PA3758 – Probable N-acetylglucosamine-6-phosphate deacetylase in Pseudomonas aeruginosa

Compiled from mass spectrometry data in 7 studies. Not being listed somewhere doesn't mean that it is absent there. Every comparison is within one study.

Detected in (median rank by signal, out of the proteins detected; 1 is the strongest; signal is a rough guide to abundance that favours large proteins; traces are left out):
cultured cells [rank 1600 of 3800 (5 studies, 1000 to 2100)]

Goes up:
hydrogen peroxide (2 h) vs untreated 2 h control — Pseudomonas aeruginosa clinical isolate LESB58 grown in cation-adjusted Mueller-Hinton broth — 1.9x (n=4)
oxaborole-resistant mutant 5 vs wild type — Pseudomonas aeruginosa cultured in LB medium to early stationary phase — 1.7x (n=4)
oxaborole-resistant mutant 7 vs wild type — Pseudomonas aeruginosa cultured in LB medium to early stationary phase — 2.3x (n=4)
oxaborole-resistant mutant 11 vs wild type — Pseudomonas aeruginosa cultured in LB medium to early stationary phase — 2.5x (n=4)